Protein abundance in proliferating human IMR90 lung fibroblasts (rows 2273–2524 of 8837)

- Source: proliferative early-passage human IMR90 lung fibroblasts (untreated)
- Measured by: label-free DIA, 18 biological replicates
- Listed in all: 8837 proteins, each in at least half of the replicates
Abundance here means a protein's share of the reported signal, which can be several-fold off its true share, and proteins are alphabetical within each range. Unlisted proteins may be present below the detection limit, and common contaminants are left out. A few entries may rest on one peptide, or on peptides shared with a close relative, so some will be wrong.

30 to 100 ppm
Acetoacetyl-CoA synthetase (AACS); Palmitoyl-protein thioesterase ABHD10, mitochondrial (ABHD10); Peroxisomal acyl-coenzyme A oxidase 3 (ACOX3); Lysosomal acid phosphatase (ACP2); Acireductone dioxygenase (ADI1); Arf-GAP domain and FG repeat-containing protein 1 (AGFG1); Adenylate kinase isoenzyme 5 (AK5); Adenylate kinase isoenzyme 6 (AK6); Proline-rich AKT1 substrate 1 (AKT1S1); Anthrax toxin receptor 2 (ANTXR2); Protein APCDD1-like (APCDD1L); DNA dC->dU-editing enzyme APOBEC-3C (APOBEC3C); Rho guanine nucleotide exchange factor 1 (ARHGEF1); Rho guanine nucleotide exchange factor 17 (ARHGEF17); Endoplasmic reticulum transmembrane helix translocase (ATP13A1); Renin receptor (ATP6AP2); Pre-mRNA-splicing factor SPF27 (BCAS2); Ribosome biogenesis protein BOP1 (BOP1); Protein BUD31 homolog (BUD31); C1GALT1-specific chaperone 1 (C1GALT1C1); Voltage-dependent calcium channel subunit alpha-2/delta-1 (CACNA2D1); Calcium homeostasis modulator protein 5 (CALHM5); Caveolin-2 (CAV2); Translation initiation factor eIF2 assembly protein (CDC123); Cyclin-dependent kinase 2 (CDK2); Cyclin-dependent kinase 4 (CDK4); CDK5 regulatory subunit-associated protein 3 (CDK5RAP3); Cyclin-dependent kinase 6 (CDK6); Cell surface hyaluronidase CEMIP2 (CEMIP2).
Choline/ethanolaminephosphotransferase 1 (CEPT1); Cilia- and flagella-associated protein 20 (CFAP20); Calcium homeostasis endoplasmic reticulum protein (CHERP); Protein CIP2A (CIP2A); H(+)/Cl(-) exchange transporter 7 (CLCN7); ATP-dependent Clp protease proteolytic subunit, mitochondrial (CLPP); Protein canopy homolog 4 (CNPY4); Conserved oligomeric Golgi complex subunit 5 (COG5); Conserved oligomeric Golgi complex subunit 6 (COG6); COMM domain-containing protein 8 (COMMD8); Coatomer subunit gamma-2 (COPG2); Cytochrome c oxidase subunit 7C, mitochondrial (COX7C); CTP synthase 2 (CTPS2); Cathepsin Z (CTSZ); ATP-dependent RNA helicase DDX24 (DDX24); DNA fragmentation factor subunit alpha (DFFA); Dehydrogenase/reductase SDR family member 4 (DHRS4); Deoxyribonuclease-2-alpha (DNASE2); Elongation factor-like GTPase 1 (EFL1); Translation initiation factor eIF2B subunit beta (EIF2B2); Epidermal growth factor receptor kinase substrate 8 (EPS8); Endoplasmic reticulum lectin 1 (ERLEC1); Extended synaptotagmin-2 (ESYT2); Exocyst complex component 4 (EXOC4); Exosome complex component RRP46 (EXOSC5); Oxaloacetate tautomerase FAHD2A, mitochondrial (FAHD2A); Prolyl endopeptidase FAP (FAP); FAST kinase domain-containing protein 2, mitochondrial (FASTKD2); F-box only protein 22 (FBXO22).
Squalene synthase (FDFT1); Peptidyl-prolyl cis-trans isomerase FKBP11 (FKBP11); Peptidyl-prolyl cis-trans isomerase FKBP14 (FKBP14); Fibronectin type III domain-containing protein 3B (FNDC3B); Forkhead box protein K1 (FOXK1); Frataxin, mitochondrial (FXN); RNA-binding protein FXR2 (FXR2); UDP-glucose 4-epimerase (GALE); Polypeptide N-acetylgalactosaminyltransferase 1 (GALNT1); Polypeptide N-acetylgalactosaminyltransferase 12 (GALNT12); Guanylate-binding protein 1 (GBP1); GDP-D-glucose phosphorylase 1 (GDPGP1); Growth hormone-inducible transmembrane protein (GHITM); GRB10-interacting GYF protein 2 (GIGYF2); Glycosyltransferase 8 domain-containing protein 1 (GLT8D1); Guanine nucleotide-binding protein subunit alpha-13 (GNA13); Glypican-1 (GPC1); Glutathione peroxidase 1 (GPX1); Gremlin-1 (GREM1); Glutamate-rich WD repeat-containing protein 1 (GRWD1); General transcription factor IIF subunit 2 (GTF2F2); HEAT repeat-containing protein 3 (HEATR3); Porphobilinogen deaminase (HMBS); Heterogeneous nuclear ribonucleoprotein U-like protein 2 (HNRNPUL2); Protein Hook homolog 3 (HOOK3); Heparan sulfate 2-O-sulfotransferase 1 (HS2ST1); Hydroxysteroid dehydrogenase-like protein 2 (HSDL2); Heat shock 70 kDa protein 12A (HSPA12A); Heat shock protein beta-8 (HSPB8).
Probable E3 ubiquitin-protein ligase IRF2BPL (IRF2BPL); Integrin beta-5 (ITGB5); Isovaleryl-CoA dehydrogenase, mitochondrial (IVD); KN motif and ankyrin repeat domain-containing protein 2 (KANK2); Importin subunit alpha-5 (KPNA1); Kynurenine--oxoglutarate transaminase 3 (KYAT3); Trans-3-hydroxy-L-proline dehydratase (L3HYPDH); Galectin-8 (LGALS8); G-protein coupled receptor-associated protein LMBRD2 (LMBRD2); Leucyl-cystinyl aminopeptidase (LNPEP); Leucine-rich repeat-containing protein 15 (LRRC15); Volume-regulated anion channel subunit LRRC8A (LRRC8A); U6 snRNA-associated Sm-like protein LSm2 (LSM2); Putative RNA-binding protein Luc7-like 1 (LUC7L); Lysosomal alpha-mannosidase (MAN2B1); Microtubule-associated protein 1 light chain 3 alpha (MAP1LC3A); E3 ubiquitin-protein ligase MARCHF5 (MARCHF5); MARVEL domain-containing protein 1 (MARVELD1); Mini-chromosome maintenance complex-binding protein (MCMBP); Alpha-1,6-mannosyl-glycoprotein 2-beta-N-acetylglucosaminyltransferase (MGAT2); Protein MON2 homolog (MON2); MORC family CW-type zinc finger protein 4 (MORC4); Helicase MOV-10 (MOV10); Large ribosomal subunit protein uL13m (MRPL13); Large ribosomal subunit protein uL2m (MRPL2); Large ribosomal subunit protein bL21m (MRPL21); Large ribosomal subunit protein uL3m (MRPL3); Large ribosomal subunit protein mL43 (MRPL43); Large ribosomal subunit protein mL66 (MRPS18A).
Small ribosomal subunit protein mS22 (MRPS22); Small ribosomal subunit protein mS23 (MRPS23); Small ribosomal subunit protein mS27 (MRPS27); MRPS36; Small ribosomal subunit protein uS9m (MRPS9); NADH-ubiquinone oxidoreductase chain 2 (MT-ND2); Metaxin-2 (MTX2); MYO18A; Condensin-2 complex subunit G2 (NCAPG2); Condensin complex subunit 2 (NCAPH); Nuclear receptor corepressor 2 (NCOR2); NADH dehydrogenase [ubiquinone] 1 beta subcomplex subunit 3 (NDUFB3); Nuclear factor NF-kappa-B p100 subunit (NFKB2); Na(+)/H(+) exchange regulatory cofactor NHE-RF2 (NHERF2); MKI67 FHA domain-interacting nucleolar phosphoprotein (NIFK); Protein NipSnap homolog 2 (NIPSNAP2); NF-kappa-B-repressing factor (NKRF); RNA-binding protein NOB1 (NOB1); Nucleolar protein 11 (NOL11); Nucleolar and coiled-body phosphoprotein 1 (NOLC1); Nitric oxide synthase-interacting protein (NOSIP); Neurogenic locus notch homolog protein 2 (NOTCH2); GTPase NRas (NRAS); Oxidized purine nucleoside triphosphate hydrolase (NUDT1); Nuclear pore complex protein Nup133 (NUP133); Nuclear pore complex protein Nup50 (NUP50); Nucleoporin p54 (NUP54); Nuclear pore glycoprotein p62 (NUP62); UDP-N-acetylglucosamine--peptide N-acetylglucosaminyltransferase 110 kDa subunit (OGT).
Optineurin (OPTN); Mitochondrial inner membrane protein OXA1L (OXA1L); Pyruvate carboxylase, mitochondrial (PC); PCI domain-containing protein 2 (PCID2); 2',5'-phosphodiesterase 12 (PDE12); Myomegalin (PDE4DIP); Protein disulfide-isomerase A5 (PDIA5); p53 and DNA damage-regulated protein 1 (PDRG1); Peflin (PEF1); Protein pelota homolog (PELO); Peroxisomal membrane protein 11B (PEX11B); Prefoldin subunit 5 (PFDN5); Prefoldin subunit 6 (PFDN6); Pleckstrin homology-like domain family B member 1 (PHLDB1); Lysosomal phospholipase A and acyltransferase (PLA2G15); DNA polymerase alpha subunit B (POLA2); Serine/threonine-protein phosphatase 6 regulatory subunit 2 (PPP6R2); 5'-AMP-activated protein kinase subunit gamma-1 (PRKAG1); U4/U6 small nuclear ribonucleoprotein Prp4 (PRPF4); Ribose-phosphate pyrophosphokinase 2 (PRPS2); Phosphoribosyl pyrophosphate synthase-associated protein 2 (PRPSAP2); Proteasome assembly chaperone 1 (PSMG1); Small ribosomal subunit protein mS39 (PTCD3); Protein tyrosine phosphatase type IVA 1 (PTP4A1); Tyrosine-protein phosphatase non-receptor type 23 (PTPN23); Pumilio homolog 1 (PUM1); Pyrroline-5-carboxylate reductase 2 (PYCR2); Ras-related protein Rab-23 (RAB23); Geranylgeranyl transferase type-2 subunit beta (RABGGTB).
Ran-binding protein 6 (RANBP6); Ras-related protein Rap-2b (RAP2B); Ribonucleoprotein PTB-binding 1 (RAVER1); Splicing factor 45 (RBM17); Telomere-associated protein RIF1 (RIF1); Regulator of microtubule dynamics protein 1 (RMDN1); Rho-related GTP-binding protein RhoE (RND3); Replication protein A 14 kDa subunit (RPA3); Scaffold attachment factor B1 (SAFB); Spliceosome associated factor 3, U4/U6 recycling protein (SART3); Secretory carrier-associated membrane protein 1 (SCAMP1); SCY1-like protein 2 (SCYL2); Semaphorin-7A (SEMA7A); Actin-histidine N-methyltransferase (SETD3); Splicing factor 3B subunit 4 (SF3B4); SH3 domain-binding protein 5-like (SH3BP5L); SH3 and PX domain-containing protein 2B (SH3PXD2B); Nucleotide exchange factor SIL1 (SIL1); Solute carrier family 12 member 2 (SLC12A2); Electrogenic aspartate/glutamate antiporter SLC25A13, mitochondrial (SLC25A13); Zinc transporter SLC39A7 (SLC39A7); SWI/SNF-related matrix-associated actin-dependent regulator of chromatin subfamily A member 1 (SMARCA1); SWI/SNF-related matrix-associated actin-dependent regulator of chromatin subfamily A member 4 (SMARCA4); SWI/SNF-related matrix-associated actin-dependent regulator of chromatin subfamily D member 1 (SMARCD1); SWI/SNF-related matrix-associated actin-dependent regulator of chromatin subfamily E member 1 (SMARCE1); E3 ubiquitin-protein ligase SMURF1 (SMURF1); Synaptosomal-associated protein 23 (SNAP23); U4/U6.U5 small nuclear ribonucleoprotein 27 kDa protein (SNRNP27); C-Jun-amino-terminal kinase-interacting protein 4 (SPAG9).
SPRY domain-containing protein 7 (SPRYD7); RNA polymerase II subunit A C-terminal domain phosphatase SSU72 (SSU72); Signal transducing adapter molecule 1 (STAM); Serine/threonine-protein kinase 10 (STK10); Inactive C-alpha-formylglycine-generating enzyme 2 (SUMF2); Transcription elongation factor SPT5 (SUPT5H); Surfeit locus protein 6 (SURF6); Switch-associated protein 70 (SWAP70); Synaptojanin-2 (SYNJ2); Transforming acidic coiled-coil-containing protein 2 (TACC2); Translational activator of cytochrome c oxidase 1 (TACO1); Tubulin-specific chaperone E (TBCE); Ribosome quality control complex subunit TCF25 (TCF25); Treacle protein (TCOF1); Terminal nucleotidyltransferase 4B (TENT4B); Thiamine-triphosphatase (THTPA); THUMP domain-containing protein 1 (THUMPD1); Transmembrane emp24 domain-containing protein 1 (TMED1); Cell cycle control protein 50A (TMEM30A); TATA element modulatory factor (TMF1); Thymosin beta-10 (TMSB10); Translocating chain-associated membrane protein 2 (TRAM2); E3 ubiquitin-protein ligase TRIM23 (TRIM23); TRIO and F-actin-binding protein (TRIOBP); Thyroid receptor-interacting protein 11 (TRIP11); Elongation factor Ts, mitochondrial (TSFM); Pre-rRNA-processing protein TSR1 homolog (TSR1); Tetratricopeptide repeat protein 9C (TTC9C); Tubulin alpha-1C chain (TUBA1C).
Tubulin alpha-4A chain (TUBA4A); Ubiquitin-conjugating enzyme E2 A (UBE2A); Ubiquitin-conjugating enzyme E2 H (UBE2H); Ubiquitin-conjugating enzyme E2 R2 (UBE2R2); Ubiquitin-protein ligase E3A (UBE3A); Uridine-cytidine kinase 2 (UCK2); Cytochrome b-c1 complex subunit 8 (UQCRQ); Nucleolar pre-ribosomal-associated protein 1 (URB1); Ubiquitin carboxyl-terminal hydrolase 39 (USP39); U3 small nucleolar RNA-associated protein 15 homolog (UTP15); WASH complex subunit 4 (WASHC4); WD repeat-containing protein 11 (WDR11); Ribosome biogenesis protein WDR12 (WDR12); WD repeat-containing protein 36 (WDR36); WD repeat-containing protein 5 (WDR5); 5'-3' exoribonuclease 1 (XRN1); Protein YIPF3 (YIPF3); YTH domain-containing family protein 3 (YTHDF3); Zinc finger CCCH domain-containing protein 7B (ZC3H7B); Zinc finger protein-like 1 (ZFPL1).